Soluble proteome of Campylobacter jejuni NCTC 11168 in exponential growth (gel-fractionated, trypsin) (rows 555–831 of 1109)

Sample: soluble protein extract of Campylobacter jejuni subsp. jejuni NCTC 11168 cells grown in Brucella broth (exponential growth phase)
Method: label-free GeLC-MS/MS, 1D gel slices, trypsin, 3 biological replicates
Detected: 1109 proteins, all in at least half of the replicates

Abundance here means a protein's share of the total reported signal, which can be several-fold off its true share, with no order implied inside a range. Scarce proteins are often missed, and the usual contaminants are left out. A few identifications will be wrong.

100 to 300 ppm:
{"Id": "aroC", "Name": "Chorismate synthase"}
{"Id": "cas9", "Name": "CRISPR-associated endonuclease Cas9"}
{"Id": "cheR", "Name": "Chemotaxis protein methyltransferase"}
{"Id": "Cj1417c", "Name": "Gamma-glutamyl-CDP-amidate hydrolase"}
{"Id": "cmoB", "Name": "tRNA U34 carboxymethyltransferase"}
{"Id": "dnaA", "Name": "Chromosomal replication initiator protein DnaA"}
{"Id": "dnaE", "Name": "DNA polymerase III subunit alpha"}
{"Id": "ftsK", "Name": "DNA translocase FtsK"}
{"Id": "hisB", "Name": "Histidine biosynthesis bifunctional protein HisB"}
{"Id": "lpxC", "Name": "UDP-3-O-acyl-N-acetylglucosamine deacetylase"}
{"Id": "rplK", "Name": "Large ribosomal subunit protein uL11"}
{"Id": "ubiE", "Name": "Ubiquinone/menaquinone biosynthesis C-methyltransferase UbiE"}
{"Id": "YP_002343479.1", "Name": "glutamate synthase large subunit"}
{"Id": "YP_002343505.1", "Name": "periplasmic protein"}
{"Id": "YP_002343524.1", "Name": "flagellar motor switch protein FliM"}
{"Id": "YP_002343573.1", "Name": "peptidoglycan associated lipoprotein"}
{"Id": "YP_002343590.1", "Name": "prephenate dehydrogenase"}
{"Id": "YP_002343619.1", "Name": "6-pyruvoyl-tetrahydropterin synthase"}
{"Id": "YP_002343645.1", "Name": "phosphoribosylglycinamide formyltransferase"}
{"Id": "YP_002343710.1", "Name": "transmembrane protein"}
{"Id": "YP_002343783.1", "Name": "anthranilate synthase subunit I"}
{"Id": "YP_002343993.1", "Name": "replicative DNA helicase"}
{"Id": "YP_002344092.1", "Name": "ABC transporter ATP-binding protein"}
{"Id": "YP_002344212.1", "Name": "zinc protease"}
{"Id": "YP_002344235.1", "Name": "threonine dehydratase"}
{"Id": "YP_002344362.1", "Name": "periplasmic protein"}
{"Id": "YP_002344396.1", "Name": "RNA polymerase sigma factor RpoD"}
{"Id": "YP_002344401.1", "Name": "MiaB-like tRNA modifying enzyme"}
{"Id": "YP_002344478.1", "Name": "transcription-repair coupling factor"}
{"Id": "YP_002344577.1", "Name": "ubiquinol-cytochrome C reductase iron-sulfur subunit"}
{"Id": "YP_002344696.1", "Name": "hypothetical protein Cj1306c"}
{"Id": "YP_002345020.1", "Name": "methionine aminopeptidase"}

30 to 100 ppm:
{"Id": "alr", "Name": "Alanine racemase"}
{"Id": "argB", "Name": "Acetylglutamate kinase"}
{"Id": "argD", "Name": "Acetylornithine aminotransferase"}
{"Id": "atpG", "Name": "ATP synthase gamma chain"}
{"Id": "atpH", "Name": "ATP synthase subunit delta"}
{"Id": "bioD", "Name": "ATP-dependent dethiobiotin synthetase BioD"}
{"Id": "cdtA", "Name": "Cytolethal distending toxin subunit A"}
{"Id": "Cj0371", "Name": "UPF0323 lipoprotein Cj0371"}
{"Id": "Cj0705", "Name": "GTP cyclohydrolase 1 type 2 homolog"}
{"Id": "Cj0984", "Name": "Uncharacterized protein Cj0984"}
{"Id": "Cj0993c", "Name": "UPF0763 protein Cj0993c"}
{"Id": "Cj1374c", "Name": "dITP/XTP pyrophosphatase"}
{"Id": "cmoA", "Name": "Carboxy-S-adenosyl-L-methionine synthase"}
{"Id": "coaX", "Name": "Type III pantothenate kinase"}
{"Id": "ddl", "Name": "D-alanine--D-alanine ligase"}
{"Id": "dnaJ", "Name": "Chaperone protein DnaJ"}
{"Id": "era", "Name": "GTPase Era"}
{"Id": "fabZ", "Name": "3-hydroxyacyl-[acyl-carrier-protein] dehydratase FabZ"}
{"Id": "flgI", "Name": "Flagellar P-ring protein"}
{"Id": "fur", "Name": "Ferric uptake regulation protein"}
{"Id": "gmhB", "Name": "D-glycero-alpha-D-manno-heptose-1,7-bisphosphate 7-phosphatase"}
{"Id": "grpE", "Name": "Protein GrpE"}
{"Id": "hemA", "Name": "Glutamyl-tRNA reductase"}
{"Id": "ispH", "Name": "4-hydroxy-3-methylbut-2-enyl diphosphate reductase"}
{"Id": "legG", "Name": "GDP/UDP-N,N'-diacetylbacillosamine 2-epimerase (hydrolyzing)"}
{"Id": "legI", "Name": "N,N'-diacetyllegionaminic acid synthase"}
{"Id": "lepA", "Name": "Elongation factor 4"}
{"Id": "leuA", "Name": "2-isopropylmalate synthase"}
{"Id": "leuB", "Name": "3-isopropylmalate dehydrogenase"}
{"Id": "leuD", "Name": "3-isopropylmalate dehydratase small subunit"}
{"Id": "lon", "Name": "Lon protease"}
{"Id": "mapA", "Name": "Outer membrane lipoprotein MapA"}
{"Id": "metN", "Name": "Methionine import ATP-binding protein MetN"}
{"Id": "mnmE", "Name": "tRNA modification GTPase MnmE"}
{"Id": "mobA", "Name": "Molybdenum cofactor guanylyltransferase"}
{"Id": "nadD", "Name": "Probable nicotinate-nucleotide adenylyltransferase"}
{"Id": "nuoD", "Name": "NADH-quinone oxidoreductase subunit D"}
{"Id": "peb1C", "Name": "Probable ABC transporter ATP-binding protein PEB1C"}
{"Id": "pepA", "Name": "Probable cytosol aminopeptidase"}
{"Id": "pglD", "Name": "UDP-N-acetylbacillosamine N-acetyltransferase"}
{"Id": "pif1", "Name": "ATP-dependent DNA helicase Pif1"}
{"Id": "prmA", "Name": "Ribosomal protein L11 methyltransferase"}
{"Id": "pth", "Name": "Peptidyl-tRNA hydrolase"}
{"Id": "queA", "Name": "S-adenosylmethionine:tRNA ribosyltransferase-isomerase"}
{"Id": "queE", "Name": "7-carboxy-7-deazaguanine synthase"}
{"Id": "queF", "Name": "NADPH-dependent 7-cyano-7-deazaguanine reductase"}
{"Id": "radA", "Name": "DNA repair protein RadA"}
{"Id": "recN", "Name": "DNA repair protein RecN"}
{"Id": "ribH", "Name": "6,7-dimethyl-8-ribityllumazine synthase"}
{"Id": "rimP", "Name": "Ribosome maturation factor RimP"}
{"Id": "rlmN", "Name": "Dual-specificity RNA methyltransferase RlmN"}
{"Id": "rplT", "Name": "Large ribosomal subunit protein bL20"}
{"Id": "rplW", "Name": "Large ribosomal subunit protein uL23"}
{"Id": "rplX", "Name": "Large ribosomal subunit protein uL24"}
{"Id": "rpmA", "Name": "Large ribosomal subunit protein bL27"}
{"Id": "rpmC", "Name": "Large ribosomal subunit protein uL29"}
{"Id": "rpsP", "Name": "Small ribosomal subunit protein bS16"}
{"Id": "rpsT", "Name": "Small ribosomal subunit protein bS20"}
{"Id": "ruvA", "Name": "Holliday junction branch migration complex subunit RuvA"}
{"Id": "selA", "Name": "L-seryl-tRNA(Sec) selenium transferase"}
{"Id": "selD", "Name": "Selenide, water dikinase"}
{"Id": "tgt", "Name": "Queuine tRNA-ribosyltransferase"}
{"Id": "thrB", "Name": "Homoserine kinase"}
{"Id": "trmB", "Name": "tRNA (guanine-N(7)-)-methyltransferase"}
{"Id": "truD", "Name": "tRNA pseudouridine synthase D"}
{"Id": "ubiX", "Name": "Flavin prenyltransferase UbiX"}
{"Id": "ung", "Name": "Uracil-DNA glycosylase"}
{"Id": "xseA", "Name": "Exodeoxyribonuclease 7 large subunit"}
{"Id": "YP_002343507.1", "Name": "hypothetical protein Cj0036"}
{"Id": "YP_002343551.1", "Name": "lipoprotein"}
{"Id": "YP_002343556.1", "Name": ""}
{"Id": "YP_002343583.1", "Name": "tRNA-dihydrouridine synthase"}
{"Id": "YP_002343604.1", "Name": "methyl-accepting chemotaxis signal transduction protein"}
{"Id": "YP_002343611.1", "Name": "periplasmic protein"}
{"Id": "YP_002343612.1", "Name": "membrane protein"}
{"Id": "YP_002343629.1", "Name": "hypothetical protein Cj0170"}
{"Id": "YP_002343656.1", "Name": "recombination factor protein RarA"}
{"Id": "YP_002343658.1", "Name": "periplasmic protein"}
{"Id": "YP_002343704.1", "Name": "methyl-accepting chemotaxis signal transduction protein"}
{"Id": "YP_002343707.1", "Name": "cytochrome C-type heme-binding protein"}
{"Id": "YP_002343732.1", "Name": "MoeB/ThiF family protein"}
{"Id": "YP_002343737.1", "Name": "beta-lactamase"}
{"Id": "YP_002343742.1", "Name": "biotin synthesis protein"}
{"Id": "YP_002343758.1", "Name": "flagellar assembly protein FliH"}
{"Id": "YP_002343771.1", "Name": "ferredoxin"}
{"Id": "YP_002343784.1", "Name": "anthranilate synthase subunit II"}
{"Id": "YP_002343791.1", "Name": "phosphatase"}
{"Id": "YP_002343802.1", "Name": "multidrug efflux pump protein CmeC"}
{"Id": "YP_002343804.1", "Name": "multidrug efflux pump protein CmeA"}
{"Id": "YP_002343809.1", "Name": "glutathionylspermidine synthase"}
{"Id": "YP_002343824.1", "Name": "shikimate kinase"}
{"Id": "YP_002343828.1", "Name": "hypothetical protein Cj0391c"}
{"Id": "YP_002343833.1", "Name": "lipoprotein"}
{"Id": "YP_002343845.1", "Name": "fumarate reductase cytochrome B subunit"}
{"Id": "YP_002343848.1", "Name": "ATP/GTP binding protein"}
{"Id": "YP_002343849.1", "Name": "ATP/GTP binding protein"}
{"Id": "YP_002343866.1", "Name": "hypothetical protein Cj0429c"}
{"Id": "YP_002343886.1", "Name": "DNA polymerase III subunit epsilon"}
{"Id": "YP_002343915.1", "Name": "dihydrodipicolinate synthase"}
{"Id": "YP_002343919.1", "Name": "short chain dehydrogenase"}
{"Id": "YP_002343931.1", "Name": "lipoprotein"}
{"Id": "YP_002343933.1", "Name": "histidine triad (HIT) family protein"}
{"Id": "YP_002343939.1", "Name": "Maf-like protein"}
{"Id": "YP_002343977.1", "Name": "3-octaprenyl-4-hydroxybenzoate carboxy-lyase"}
{"Id": "YP_002343978.1", "Name": "flagellar protein FlaG"}
{"Id": "YP_002344005.1", "Name": "acetolactate synthase 3 regulatory subunit"}
{"Id": "YP_002344019.1", "Name": "bifunctional riboflavin kinase/FMN adenylyltransferase"}
{"Id": "YP_002344025.1", "Name": "endonuclease III"}
{"Id": "YP_002344034.1", "Name": "polyphosphate kinase"}
{"Id": "YP_002344039.1", "Name": "hypothetical protein Cj0609c"}
{"Id": "YP_002344070.1", "Name": "NAD kinase"}
{"Id": "YP_002344073.1", "Name": "TatD-related deoxyribonuclease"}
{"Id": "YP_002344091.1", "Name": "ATP/GTP-binding protein"}
{"Id": "YP_002344108.1", "Name": "restriction/modification enzyme"}
{"Id": "YP_002344112.1", "Name": "periplasmic protein"}
{"Id": "YP_002344120.1", "Name": "N5-carboxyaminoimidazole ribonucleotide mutase"}
{"Id": "YP_002344135.1", "Name": "ArsC family protein"}
{"Id": "YP_002344137.1", "Name": "hypothetical protein Cj0719c"}
{"Id": "YP_002344140.1", "Name": "DNA methylase"}
{"Id": "YP_002344145.1", "Name": "substrate-binding protein"}
{"Id": "YP_002344176.1", "Name": "flagellar basal body P-ring biosynthesis protein FlgA"}
{"Id": "YP_002344200.1", "Name": "signal transduction histidine kinase"}
{"Id": "YP_002344211.1", "Name": "dihydroorotate dehydrogenase 2"}
{"Id": "YP_002344229.1", "Name": "bifunctional phosphopantothenoylcysteine decarboxylase/phosphopantothenate synthase"}
{"Id": "YP_002344236.1", "Name": "CoA-binding domain-containing protein"}
{"Id": "YP_002344248.1", "Name": "molybdopterin-guanine dinucleotide biosynthesis protein"}
{"Id": "YP_002344281.1", "Name": "hypothetical protein Cj0881c"}
{"Id": "YP_002344283.1", "Name": "transcriptional regulator"}
{"Id": "YP_002344289.1", "Name": "sensory transduction transcriptional regulator"}
{"Id": "YP_002344301.1", "Name": "glutamine transporter ATP-binding protein"}
{"Id": "YP_002344322.1", "Name": "MCP protein-glutamate methylesterase"}
{"Id": "YP_002344345.1", "Name": "carbon-nitrogen hydrolase"}
{"Id": "YP_002344355.1", "Name": "hypothetical protein Cj0957c"}
{"Id": "YP_002344363.1", "Name": "acyl-CoA thioester hydrolase"}
{"Id": "YP_002344415.1", "Name": "cytochrome C"}
{"Id": "YP_002344421.1", "Name": "lipoprotein"}
{"Id": "YP_002344426.1", "Name": "multidrug efflux system outer membrane protein"}
{"Id": "YP_002344458.1", "Name": "acetyltransferase"}
{"Id": "YP_002344469.1", "Name": "pyrroline-5-carboxylate reductase"}
{"Id": "YP_002344476.1", "Name": "endonuclease III"}
{"Id": "YP_002344477.1", "Name": "ATP/GTP-binding protein"}
{"Id": "YP_002344479.1", "Name": "hypothetical protein Cj1086c"}
{"Id": "YP_002344481.1", "Name": "bifunctional folylpolyglutamate synthase/dihydrofolate synthase"}
{"Id": "YP_002344492.1", "Name": "peptidase"}
{"Id": "YP_002344501.1", "Name": "ATP-dependent Clp protease ATP-binding subunit"}
{"Id": "YP_002344505.1", "Name": "methionine sulfoxide reductase B"}
{"Id": "YP_002344509.1", "Name": "ATP-dependent zinc metalloprotease FtsH"}
{"Id": "YP_002344536.1", "Name": "bifunctional beta-1,4-N-acetylgalactosaminyltransferase/CMP-Neu5Ac synthase"}
{"Id": "YP_002344548.1", "Name": "DNA polymerase III subunits gamma and tau"}
{"Id": "YP_002344569.1", "Name": "highly acidic protein"}
{"Id": "YP_002344580.1", "Name": "bipartate energy taxis response protein CetB"}
{"Id": "YP_002344606.1", "Name": "peptidase M23 family protein"}
{"Id": "YP_002344609.1", "Name": "riboflavin synthase subunit alpha"}
{"Id": "YP_002344610.1", "Name": "periplasmic protein"}
{"Id": "YP_002344614.1", "Name": "two-component regulator"}
{"Id": "YP_002344615.1", "Name": "iron-binding protein"}
{"Id": "YP_002344627.1", "Name": "hypothetical protein Cj1236"}
{"Id": "YP_002344628.1", "Name": "phosphatase"}
{"Id": "YP_002344640.1", "Name": "hypothetical protein Cj1249"}
{"Id": "YP_002344649.1", "Name": "phosphotyrosine protein phosphatase"}
{"Id": "YP_002344660.1", "Name": "N-acetylmuramoyl-L-alanine amidase"}
{"Id": "YP_002344663.1", "Name": "guanosine-3,5-bis(diphosphate) 3-pyrophosphohydrolase"}
{"Id": "YP_002344674.1", "Name": "K+ uptake protein"}
{"Id": "YP_002344695.1", "Name": "hypothetical protein Cj1305c"}
{"Id": "YP_002344709.1", "Name": "NAD-dependent 4,6-dehydratase"}
{"Id": "YP_002344710.1", "Name": "PLP-dependent aminotransferase"}
{"Id": "YP_002344718.1", "Name": "sugar-phosphate nucleotide transferase"}
{"Id": "YP_002344722.1", "Name": "protein PseD"}
{"Id": "YP_002344725.1", "Name": "protein PseE"}
{"Id": "YP_002344728.1", "Name": "motility protein"}
{"Id": "YP_002344753.1", "Name": "serine protease"}
{"Id": "YP_002344760.1", "Name": "periplasmic protein"}
{"Id": "YP_002344847.1", "Name": "hypothetical protein Cj1465"}
{"Id": "YP_002344848.1", "Name": "flagellar hook-associated protein FlgK"}
{"Id": "YP_002344857.1", "Name": "hydrolase"}
{"Id": "YP_002344867.1", "Name": "cbb3-type cytochrome C oxidase subunit III"}
{"Id": "YP_002344885.1", "Name": "MCP-type signal transduction protein"}
{"Id": "YP_002344886.1", "Name": "regulatory protein"}
{"Id": "YP_002344896.1", "Name": "molybdopterin converting factor subunit 2"}
{"Id": "YP_002344914.1", "Name": "allophanate hydrolase subunit 1"}
{"Id": "YP_002344921.1", "Name": "type I restriction enzyme R protein"}
{"Id": "YP_002344925.1", "Name": "type I restriction enzyme M protein"}
{"Id": "YP_002344942.1", "Name": "NADH-quinone oxidoreductase subunit G"}
{"Id": "YP_002344946.1", "Name": "NADH-quinone oxidoreductase subunit C"}
{"Id": "YP_002344977.1", "Name": "two-component regulator"}
{"Id": "YP_002344990.1", "Name": "periplasmic protein"}
{"Id": "YP_002344991.1", "Name": "riboflavin-specific deaminase/reductase"}
{"Id": "YP_002344996.1", "Name": "hypothetical protein Cj1627c"}
{"Id": "YP_002345013.1", "Name": "geranyltranstransferase"}
{"Id": "YP_002345027.1", "Name": "hypothetical protein Cj1659"}
{"Id": "YP_002345031.1", "Name": "ABC transporter ATP-binding protein"}
{"Id": "YP_002345036.1", "Name": "periplasmic protein"}
{"Id": "YP_002345046.1", "Name": "hypothetical protein Cj1679"}
{"Id": "YP_002345078.1", "Name": "hypothetical protein Cj1712"}

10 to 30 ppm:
{"Gene or accession": "bpt", "Protein": "Aspartate/glutamate leucyltransferase"}
{"Gene or accession": "dnaG", "Protein": "DNA primase"}
{"Gene or accession": "engB", "Protein": "Probable GTP-binding protein EngB"}
{"Gene or accession": "katA", "Protein": "Catalase"}
{"Gene or accession": "plsX", "Protein": "Phosphate acyltransferase"}
{"Gene or accession": "proB", "Protein": "Glutamate 5-kinase"}
{"Gene or accession": "psd", "Protein": "Phosphatidylserine decarboxylase proenzyme"}
{"Gene or accession": "rnc", "Protein": "Ribonuclease 3"}
{"Gene or accession": "rpmB", "Protein": "Large ribosomal subunit protein bL28"}
{"Gene or accession": "rsmG", "Protein": "Ribosomal RNA small subunit methyltransferase G"}
{"Gene or accession": "rsmH", "Protein": "Ribosomal RNA small subunit methyltransferase H"}
{"Gene or accession": "trpF", "Protein": "N-(5'-phosphoribosyl)anthranilate isomerase"}
{"Gene or accession": "tsaD", "Protein": "tRNA N6-adenosine threonylcarbamoyltransferase"}
{"Gene or accession": "upp", "Protein": "Uracil phosphoribosyltransferase"}
{"Gene or accession": "YP_002343540.1", "Protein": "cytolethal distending toxin B"}
{"Gene or accession": "YP_002343559.1", "Protein": "biotin--[acetyl-CoA-carboxylase] synthetase"}
{"Gene or accession": "YP_002343579.1", "Protein": "hydrolase"}
{"Gene or accession": "YP_002343588.1", "Protein": "inositol monophosphatase family protein"}
{"Gene or accession": "YP_002343591.1", "Protein": "peptidase M23 family protein"}
{"Gene or accession": "YP_002343646.1", "Protein": "kinase"}
{"Gene or accession": "YP_002343744.1", "Protein": "8-amino-7-oxononanoate synthase"}
{"Gene or accession": "YP_002343841.1", "Protein": "transmembrane protein"}
{"Gene or accession": "YP_002344118.1", "Protein": "hypothetical protein Cj0700"}
{"Gene or accession": "YP_002344183.1", "Protein": "periplasmic protein"}
{"Gene or accession": "YP_002344207.1", "Protein": ""}
{"Gene or accession": "YP_002344287.1", "Protein": "ABC transporter ATP-binding protein"}
{"Gene or accession": "YP_002344302.1", "Protein": "amino acid transport protein"}
{"Gene or accession": "YP_002344408.1", "Protein": "cytochrome C biogenesis protein"}
{"Gene or accession": "YP_002344438.1", "Protein": "thiamine-phosphate pyrophosphorylase"}
{"Gene or accession": "YP_002344446.1", "Protein": "restriction modification enzyme"}
{"Gene or accession": "YP_002344451.1", "Protein": "carbon-nitrogen hydrolase family protein"}
{"Gene or accession": "YP_002344529.1", "Protein": "glycosyltransferase"}
{"Gene or accession": "YP_002344538.1", "Protein": "glucosyltransferase"}
{"Gene or accession": "YP_002344631.1", "Protein": "periplasmic protein"}
{"Gene or accession": "YP_002344675.1", "Protein": "hypothetical protein Cj1285c"}
{"Gene or accession": "YP_002344691.1", "Protein": "hypothetical protein Cj1301"}
{"Gene or accession": "YP_002344723.1", "Protein": "hypothetical protein Cj1334"}
{"Gene or accession": "YP_002344755.1", "Protein": "nucleotidyltransferase"}
{"Gene or accession": "YP_002344814.1", "Protein": "capsular polysaccharide heptosyltransferase"}
{"Gene or accession": "YP_002344816.1", "Protein": "hypothetical protein Cj1433c"}
{"Gene or accession": "YP_002344818.1", "Protein": "phosphatase"}
{"Gene or accession": "YP_002344828.1", "Protein": "capsule polysaccharide ABC transporter permease"}
{"Gene or accession": "YP_002344832.1", "Protein": "ATP/GTP-binding protein"}
{"Gene or accession": "YP_002344861.1", "Protein": "helicase"}
{"Gene or accession": "YP_002344876.1", "Protein": "periplasmic protein"}
{"Gene or accession": "YP_002344888.1", "Protein": "formate dehydrogenase cytochrome B subunit"}
{"Gene or accession": "YP_002344895.1", "Protein": "molybdopterin converting factor subunit 1"}
{"Gene or accession": "YP_002344922.1", "Protein": "ATP/GTP-binding protein"}
{"Gene or accession": "YP_002344923.1", "Protein": "type I restriction enzyme S protein"}
{"Gene or accession": "YP_002344934.1", "Protein": "paralysed flagellum protein"}
{"Gene or accession": "YP_002344954.1", "Protein": "oxidoreductase"}